# PPM-type phosphatase domain-containing protein (CHLRE_08g365632v5), Chlamydomonas reinhardtii

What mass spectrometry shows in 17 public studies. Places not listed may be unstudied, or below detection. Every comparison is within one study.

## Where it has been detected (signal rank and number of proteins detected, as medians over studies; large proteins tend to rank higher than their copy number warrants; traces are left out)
• cultured cells; #810 of 2600 (16 studies, middle half 760 to 970)

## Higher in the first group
• very low CO2 (24 h) vs high CO2, in CP12 deletion mutant [Chlamydomonas reinhardtii CC-4349 cells grown photoautotrophically]: 1.7-fold (n=6)

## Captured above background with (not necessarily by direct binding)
• uL5c-HA pull-down vs untagged control, both after 180 min at 40 °C [anti-HA pull-downs of plastid ribosomes (uL5c-HA) from Chlamydomonas reinhardtii CC-1690 cells vs anti-HA pull-downs from Chlamydomonas reinhardtii CC-1690 cells without HA-tagged protein]: quantified only in L5-HA 180 min heat (n=3)